## P0455H11.118-1 (Pectin acetylesterase) in Oryza sativa

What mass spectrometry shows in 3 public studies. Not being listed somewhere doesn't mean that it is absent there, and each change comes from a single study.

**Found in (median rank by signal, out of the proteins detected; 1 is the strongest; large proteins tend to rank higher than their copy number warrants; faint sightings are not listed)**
• seed [rank 3800 of 6000 (1 study)]
• leaf [rank 4300 of 7700 (2 studies, 4100 to 4500)]

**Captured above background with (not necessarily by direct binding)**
• pull-down from GPX1-overexpressing line vs wild type, in pull-downs from native extracts of 2-week-old rice seedlings: 2.9× (n=3)